**LETM1-like protein, putative (PF3D7_0417300), Plasmodium falciparum**

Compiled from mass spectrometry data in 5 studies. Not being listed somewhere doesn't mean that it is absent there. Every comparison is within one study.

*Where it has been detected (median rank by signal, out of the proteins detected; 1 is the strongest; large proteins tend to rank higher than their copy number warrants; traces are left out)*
gametocytes	no. 690 of 4300 (1 study)
cultured cells	no. 1200 of 3800 (2 studies, 1100 to 1200)
stage V gametocytes	no. 1300 of 2300 (1 study)
cultured cells (Plasmodium falciparum with Homo sapiens)	no. 1500 of 2500 (1 study)
asexual blood stage (Plasmodium falciparum with Homo sapiens)	no. 2500 of 5900 (1 study)